**Casq1 Calsequestrin-1, Mus musculus**

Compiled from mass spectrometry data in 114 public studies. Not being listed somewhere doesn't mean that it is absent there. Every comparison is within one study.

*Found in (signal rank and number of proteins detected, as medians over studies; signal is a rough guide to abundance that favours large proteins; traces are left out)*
plantaris muscle: no. 5 of 300 (1 study)
quadriceps muscle: no. 25 of 3100 (3 studies, 18 to 31)
gastrocnemius muscle: no. 25 of 2700 (7 studies, 21 to 58)
extensor digitorum longus muscle: no. 32 of 3400 (2 studies, 26 to 38)
skeletal muscle: no. 32 of 3000 (18 studies, middle half 23 to 50)
triceps brachii muscle: no. 26 of 2000 (1 study)
tibialis anterior muscle: no. 28 of 1900 (4 studies, 17 to 56)
muscle: no. 44 of 3500 (3 studies, 23 to 56)
diaphragm: no. 72 of 6100 (1 study)
flexor digitorum brevis muscle: no. 51 of 1700 (1 study)
skeletal muscle fibers: no. 49 of 1500 (3 studies, 18 to 50)
soleus muscle: no. 75 of 2700 (9 studies, middle half 65 to 100)
rectus femoris muscle: no. 78 of 2700 (1 study)
tendon: no. 110 of 3600 (1 study)
pelvis: no. 240 of 6100 (1 study)
forearm bone: no. 250 of 6400 (1 study)
muscle stem cells: no. 440 of 5900 (2 studies, 150 to 720)
C2C12 myotubes: no. 410 of 4700 (2 studies, 260 to 550)
B cells: no. 640 of 6000 (1 study)
brown adipose tissue: no. 480 of 3300 (11 studies, middle half 290 to 1100)
muscle-tendon junction: no. 480 of 3400 (1 study)
primary myoblasts: no. 590 of 4100 (1 study)
fetal liver HSPCs: no. 570 of 3800 (1 study)
bone marrow pro/pre-B cells: no. 610 of 4200 (1 study)
bone marrow: no. 770 of 5800 (2 studies, 390 to 1100)
forepaw: no. 750 of 3500 (1 study)
back skin: no. 780 of 3600 (1 study)
neuroblastoma tumor: no. 1200 of 8200 (2 studies)
peripheral nerve: no. 810 of 2900 (1 study)
skeletal muscle endothelial cells: no. 440 of 810 (1 study)
skin: no. 850 of 2600 (3 studies, 150 to 1300)
prostate: no. 950 of 3100 (2 studies, 720 to 1200)
mammary xenograft tumor (Homo sapiens with Mus musculus): no. 1600 of 8100 (1 study)
sciatic nerve: no. 1600 of 6400 (5 studies, 440 to 3600)
femur: no. 1600 of 6200 (1 study)
cardiac outflow tract: no. 1900 of 6200 (1 study)
ear dermis: no. 1100 of 2000 (1 study)
muscle satellite cells: no. 1300 of 2700 (1 study)
aorta: no. 1900 of 4200 (2 studies, 760 to 3000)
back skin dermis: no. 1300 of 1900 (1 study)
dorsal root ganglion: no. 2500 of 7500 (2 studies, 200 to 4900)
colon: no. 2100 of 4400 (2 studies, 2000 to 2100)
subcutaneous white adipose tissue: no. 2600 of 6100 (3 studies, 420 to 3900)
subcutaneous adipose tissue: no. 2700 of 6200 (2 studies, 99 to 5300)
peritoneal exudate cells: no. 2600 of 4700 (1 study)
glomerular endothelial cells: no. 2500 of 4000 (1 study)
intestine: no. 2700 of 4500 (1 study)
adipose tissue: no. 3900 of 6500 (1 study)

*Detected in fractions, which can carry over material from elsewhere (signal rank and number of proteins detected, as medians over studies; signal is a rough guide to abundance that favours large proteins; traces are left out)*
skeletal muscle, soluble fraction: no. 8 of 3100 (1 study)
skeletal muscle, myofibrillar fraction: no. 16 of 1100 (1 study)
skeletal muscle, insoluble fraction: no. 25 of 1800 (1 study)
gastrocnemius muscle, soluble fraction: no. 44 of 4300 (1 study)
triceps brachii muscle, soluble fraction: no. 33 of 720 (1 study)
skeletal muscle, integral membranes: no. 52 of 1100 (1 study)
triceps brachii muscle, myofibrillar fraction: no. 48 of 460 (1 study)
skeletal muscle, mitochondria: no. 110 of 1000 (1 study)
sciatic nerve, myelin: no. 150 of 1000 (1 study)
tail tendon, soluble fraction: no. 440 of 2600 (1 study)
skeletal muscle, cytosol: no. 340 of 1500 (1 study)
lung, nuclear extract: no. 780 of 7400 (1 study)
primary myoblasts, cytoplasm: no. 750 of 3800 (1 study)
brown adipose tissue, mitochondria: no. 800 of 4300 (1 study)
cortical neuron neurites, neurites: no. 940 of 4500 (1 study)
bone marrow, cytoplasm: no. 1300 of 7300 (1 study)
bone marrow, membranes: no. 1700 of 8500 (1 study)

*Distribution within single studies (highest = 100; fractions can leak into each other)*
skeletal muscle 100, telencephalon 10, heart 9, lung 8, down to spleen 6
tendon 100, muscle-tendon junction 17, skeletal muscle 9
skeletal muscle 100, bone marrow 1, subcutaneous white adipose tissue 1
paw skin 100, sciatic nerve 34, dorsal spinal cord 2

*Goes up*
LPS and IL-4 (24 h) vs naive — CD19+ B cells sorted from lymph nodes of adult C57BL/6 mice — 4-fold (n=3)
old vs young mice, both on ad libitum diet — skeletal muscle of mice — 1.7-fold (n=3)
cligosiban vs vehicle gel, both with imiquimod — back skin of adult mice — 1.6-fold (n=6)
anti-IL-17RA antibody vs vehicle gel, both with imiquimod — back skin of adult mice — 1.6-fold (n=6)

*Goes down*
T-cadherin siRNA vs control siRNA — C2C12 mouse myotubes — 2.2-fold (n=4)
homozygous R349P desmin knock-in vs wild type, type I fibers — laser-microdissected type I fibers of soleus and tibialis anterior muscle from mice — 1.9-fold (n=3)
homozygous R349P desmin knock-in vs wild type, type IIa fibers — laser-microdissected type IIa fibers of soleus and tibialis anterior muscle from mice — 4.5-fold (n=3)

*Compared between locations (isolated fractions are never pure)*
heart vs skeletal muscle — Mus musculus — 11-fold lower (n=4)
kidney vs liver, ZT10 — Mus musculus nuclear extract — quantified only in Liver ZT10 (n=3)
type IIb vs type I fibers — myosin-heavy-chain-immunolabeled, laser-microdissected skeletal muscle fibers from soleus and tibialis anterior of wild-type mice — 2.3-fold higher (n=15)
tendon vs central muscle — soleus muscle of mice, dissected into parts — 10-fold higher (n=4)
tendon vs muscle-tendon junction — soleus muscle of mice, dissected into parts — 5-fold higher (n=4)